## PLEKHC1 (Pleckstrin homology domain containing, family C (With FERM domain) member 1, isoform CRA_b) in Homo sapiens [A0A024R687]

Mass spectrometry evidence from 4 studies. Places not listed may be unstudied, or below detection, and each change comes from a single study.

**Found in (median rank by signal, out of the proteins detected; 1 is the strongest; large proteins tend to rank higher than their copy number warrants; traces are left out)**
- coronary artery smooth muscle cells	no. 360 of 3600 (2 studies, 240 to 470)
- mitral valve	no. 450 of 780 (1 study)
- T2 cells	no. 1400 of 4700 (1 study)